**xpo1 (Exportin-1), Schizosaccharomyces pombe [P14068]**

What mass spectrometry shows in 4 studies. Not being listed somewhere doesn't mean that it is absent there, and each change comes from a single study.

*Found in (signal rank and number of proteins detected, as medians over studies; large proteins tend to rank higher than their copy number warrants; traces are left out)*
cultured cells  rank 820 of 2400 (3 studies, 490 to 880)

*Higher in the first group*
thiamine (5 h, slp1 repression) vs 0 h [fission yeast p41-nmt1:slp1 cells grown in EMM]: 1.7-fold (n=4)
thiamine (6 h, slp1 repression) vs 0 h [fission yeast p41-nmt1:slp1 cells grown in EMM]: 1.9-fold (n=4)
phosphate starvation for 12 h vs phosphate-replete medium [culture medium of Schizosaccharomyces pombe cells grown in defined synthetic medium for 12 h]: 1.6-fold (n=3)